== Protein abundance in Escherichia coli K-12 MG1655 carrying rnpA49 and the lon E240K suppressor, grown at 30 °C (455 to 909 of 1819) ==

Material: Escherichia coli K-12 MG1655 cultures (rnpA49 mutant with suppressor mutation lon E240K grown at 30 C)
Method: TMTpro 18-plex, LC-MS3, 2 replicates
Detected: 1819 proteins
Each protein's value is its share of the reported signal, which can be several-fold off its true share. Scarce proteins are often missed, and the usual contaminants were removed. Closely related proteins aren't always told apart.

dacC	0.053%
rlmJ	0.053%
minD	0.052%
aas	0.052%
prs	0.052%
queA	0.052%
lsrF	0.052%
slt	0.051%
yedI	0.051%
grxB	0.051%
rpmG	0.051%
dedD	0.051%
lexA	0.051%
asnB	0.051%
ycaC	0.051%
mdoB	0.051%
ispH	0.051%
mpl	0.051%
mlaD	0.05%
cyoB	0.05%
mrcA	0.05%
yciN	0.05%
rluD	0.05%
ldhA	0.05%
ribF	0.05%
cysB	0.05%
ggt	0.05%
prfA	0.049%
fumC	0.049%
ahr	0.049%
hsdR	0.049%
rlmI	0.049%
ymdB	0.048%
uvrD	0.048%
dapD	0.048%
serA	0.048%
glpD	0.048%
uvrB	0.048%
menB	0.048%
hslO	0.048%
dcp	0.048%
cpoB	0.048%
glnD	0.048%
gsiB	0.048%
yqjG	0.048%
yhjG	0.048%
yhbO	0.047%
maoP	0.047%
yjbR	0.047%
galF	0.047%
metQ	0.047%
malM	0.047%
pspA	0.047%
pyrF	0.047%
yihI	0.047%
groES	0.047%
yjiA	0.047%
rbsA	0.046%
malK	0.046%
ycbZ	0.046%
secF	0.046%
trpA	0.046%
ssb	0.046%
yghU	0.046%
yehZ	0.046%
arcB	0.045%
oppD	0.045%
rapZ	0.045%
dcyD	0.045%
nrdB	0.045%
eptC	0.045%
ushA	0.045%
wbbK	0.045%
ydgJ	0.045%
yadG	0.045%
pyrD	0.044%
sdaA	0.044%
hdhA	0.044%
allR	0.044%
waaU	0.044%
gpmB	0.044%
ispF	0.044%
cmoB	0.043%
ubiD	0.043%
malZ	0.043%
cpdB	0.043%
yhjJ	0.043%
sufC	0.043%
aidB	0.043%
crl	0.043%
csrA	0.043%
ibaG	0.043%
gstA	0.043%
letB	0.043%
hemX	0.043%
yhhX	0.043%
ubiK	0.043%
dapF	0.042%
rsuA	0.042%
pncB	0.042%
murF	0.042%
tyrR	0.042%
aroK	0.042%
rpsO	0.042%
yggN	0.042%
gdhA	0.042%
parE	0.042%
hsdS	0.041%
gpt	0.041%
cydD	0.041%
hscB	0.041%
mrdA	0.041%
rnhB	0.041%
ppiC	0.041%
hemE	0.041%
treA	0.041%
ycfP	0.04%
rsxC	0.04%
entC	0.04%
rseP	0.04%
plsB	0.04%
cpxR	0.04%
nhaB	0.04%
topB	0.04%
ubiI	0.04%
secB	0.04%
mdtE	0.04%
thiC	0.039%
blc	0.039%
mppA	0.039%
pitA	0.039%
rimP	0.039%
nuoI	0.039%
waaB	0.039%
ydeI	0.039%
dhaK	0.039%
ruvA	0.039%
gltD	0.039%
yfdH	0.039%
cysM	0.039%
cirA	0.039%
xthA	0.038%
uspF	0.038%
ispA	0.038%
yibL	0.038%
znuA	0.038%
wecG	0.038%
atpH	0.038%
dksA	0.038%
yeeN	0.038%
tolR	0.038%
rdgB	0.038%
truD	0.038%
yciF	0.038%
mscK	0.038%
aroA	0.038%
yecJ	0.038%
metL	0.037%
ilvC	0.037%
yhbW	0.037%
cmk	0.037%
ybbO	0.037%
mlaF	0.037%
pepP	0.037%
ompW	0.037%
kdgR	0.037%
nfo	0.037%
mntR	0.036%
rsmA	0.036%
exuR	0.036%
rcsD	0.036%
rlmB	0.036%
yjdC	0.036%
sohB	0.036%
waaY	0.036%
nagB	0.036%
coaA	0.036%
lolB	0.035%
rsmI	0.035%
fetA	0.035%
fepA	0.035%
trxA	0.035%
mazG	0.035%
lolD	0.035%
gshA	0.035%
fumA	0.035%
ubiG	0.035%
bfr	0.035%
amyA	0.035%
yidA	0.035%
yhaJ	0.035%
yaiL	0.035%
gsk	0.035%
tehB	0.034%
trpS	0.034%
ptsP	0.034%
rlmH	0.034%
ompT	0.034%
rlpA	0.034%
pth	0.034%
asmA	0.034%
rimM	0.034%
xseA	0.034%
purC	0.034%
otsA	0.034%
dnaE	0.034%
mdoD	0.034%
yccU	0.034%
psiF	0.033%
pgl	0.033%
trmA	0.033%
rodZ	0.033%
proB	0.033%
nusG	0.033%
yhiI	0.033%
ilvD	0.033%
rfbD	0.033%
lptB	0.033%
yciB	0.033%
purU	0.033%
ppiA	0.033%
dadA	0.033%
ycaO	0.033%
yebG	0.033%
ppk	0.033%
hisI	0.032%
ydjA	0.032%
tatB	0.032%
ynhG	0.032%
yejL	0.032%
erpA	0.032%
pqqU	0.032%
thiL	0.032%
fis	0.032%
guaC	0.032%
mscL	0.032%
exbB	0.031%
slp	0.031%
hchA	0.031%
ompA	0.031%
ftsN	0.031%
frsA	0.031%
aroD	0.031%
yejK	0.031%
rsmD	0.031%
yfeX	0.03%
yqcC	0.03%
sbcC	0.03%
sapA	0.03%
ftsA	0.03%
yajC	0.03%
yjjA	0.03%
rpsQ	0.03%
trpB	0.03%
tus	0.03%
tatE	0.03%
fecB	0.03%
rarA	0.029%
dsbG	0.029%
eco	0.029%
ompR	0.029%
rlmD	0.029%
uxaC	0.029%
preT	0.029%
ydiU	0.029%
pdxK	0.029%
hcxB	0.029%
mltG	0.029%
fadB	0.029%
zapG	0.029%
astC	0.029%
envC	0.029%
minE	0.029%
rlmG	0.029%
mltA	0.029%
waaG	0.028%
pdxH	0.028%
ycfH	0.028%
hxpB	0.028%
ybeL	0.028%
ybjX	0.028%
murG	0.028%
moaD	0.028%
yihX	0.028%
narH	0.028%
rpsU	0.028%
tesB	0.028%
dapB	0.028%
nadR	0.028%
dxr	0.028%
fiu	0.028%
yceI	0.028%
yjdM	0.028%
pabB	0.028%
selB	0.028%
dapE	0.028%
hemL	0.028%
yaaA	0.028%
oppC	0.028%
efp	0.028%
cysQ	0.028%
purE	0.027%
gltI	0.027%
yeiG	0.027%
yheO	0.027%
nrdE	0.027%
hslV	0.027%
ygeR	0.027%
sseA	0.027%
rsmC	0.027%
yhbS	0.027%
hemH	0.027%
ung	0.027%
fbp	0.027%
speG	0.027%
frmA	0.027%
gshB	0.026%
grxC	0.026%
ydiJ	0.026%
coaBC	0.026%
add	0.026%
ybiU	0.026%
nagC	0.026%
mraY	0.026%
kdsB	0.026%
epd	0.026%
rsxG	0.026%
zntA	0.026%
yahO	0.026%
cysH	0.026%
rep	0.026%
betA	0.026%
yhdE	0.026%
mog	0.026%
mak	0.025%
ugpB	0.025%
sufD	0.025%
ydcY	0.025%
hisJ	0.025%
sppA	0.025%
purT	0.025%
secG	0.025%
ilvN	0.025%
yibT	0.025%
dacB	0.025%
rmuC	0.025%
gsiA	0.025%
dhaL	0.025%
mdtF	0.025%
narZ	0.025%
ybgI	0.025%
ybhK	0.025%
yciT	0.025%
rnpA	0.025%
kch	0.024%
cnoX	0.024%
apbE	0.024%
yjjV	0.024%
queF	0.024%
garR	0.024%
galM	0.024%
yajL	0.024%
mmuM	0.024%
copA	0.024%
fre	0.024%
lpxT	0.024%
mtlA	0.024%
helD	0.024%
yfcG	0.024%
ybjP	0.024%
sra	0.024%
ampC	0.023%
entA	0.023%
menF	0.023%
lacI	0.023%
preA	0.023%
recD	0.023%
solA	0.023%
proXp-y	0.023%
ybfF	0.023%
pxpC	0.023%
msrP	0.023%
entF	0.023%
yajG	0.023%
aphA	0.022%
yafC	0.022%
waaJ	0.022%
yciH	0.022%
yhfA	0.022%
hfq	0.022%
yciE	0.022%
yjdN	0.022%
lpxD	0.022%
gnsB	0.022%
artJ	0.022%
racR	0.022%
nemA	0.022%
mreC	0.022%
fldA	0.022%
ytfQ	0.022%
frmB	0.022%
paeA	0.022%
yrfF	0.022%
speC	0.022%
recG	0.022%
bisC	0.022%
lptA	0.021%
rob	0.021%
uxuB	0.021%
lldD	0.021%
murC	0.021%
fdx	0.021%
curA	0.021%
trmB	0.021%
uvrC	0.021%
csrD	0.021%
mioC	0.021%
waaZ	0.021%
fdoH	0.021%
ftsQ	0.021%
entE	0.021%
djlA	0.021%
nth	0.021%
yqfB	0.021%
rluF	0.021%
trmD	0.021%
moaE	0.021%
cca	0.021%
kdgK	0.021%
radA	0.021%
prpC	0.021%
macA	0.021%
ycfS	0.021%
plaP	0.02%
aroB	0.02%
wecA	0.02%
rlmF	0.02%
ygdI	0.02%
mdaB	0.02%
fadI	0.02%
inaA	0.02%
rihA	0.02%
rpmH	0.02%
trkA	0.02%
lasT	0.02%
yagE	0.02%
glgC	0.02%
yigL	0.02%
rffG	0.02%
ompF	0.02%
yojI	0.02%
tyrB	0.02%
truA	0.02%
metF	0.02%
clsA	0.02%